## MSMEG_5897 (Virulence factor mce family protein), Mycolicibacterium smegmatis

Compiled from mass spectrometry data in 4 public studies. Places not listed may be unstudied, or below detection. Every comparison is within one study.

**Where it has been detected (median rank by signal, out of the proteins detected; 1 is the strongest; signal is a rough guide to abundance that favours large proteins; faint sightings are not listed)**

- cultured cells | no. 1500 of 3600 (3 studies, 860 to 2400)

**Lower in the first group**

- heat shock 45 °C for 3 h vs 37 °C, wild type [Mycolicibacterium smegmatis MC2 155 cultures grown in 7H9 medium]: 1.7× (n=3)

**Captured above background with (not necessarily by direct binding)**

- HA-Mce4A pull-down vs HA control [anti-HA immunoprecipitates from Mycolicibacterium smegmatis mc2155 cultures]: 40× (n=2)